Title: Coumaric acid

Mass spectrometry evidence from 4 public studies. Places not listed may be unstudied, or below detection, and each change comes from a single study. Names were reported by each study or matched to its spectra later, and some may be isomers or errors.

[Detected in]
- bone marrow (Mus musculus); 1 study
- cecal contents (Mus musculus); 1 study
- spleen (Mus musculus); 1 study
- blood serum (Mus musculus); 1 study
- urine (Mus musculus); 1 study
- feces (Mus musculus); 1 study
- feces (Mus musculus with Limosilactobacillus reuteri); 1 study
- flag leaf (Oryza sativa); 1 study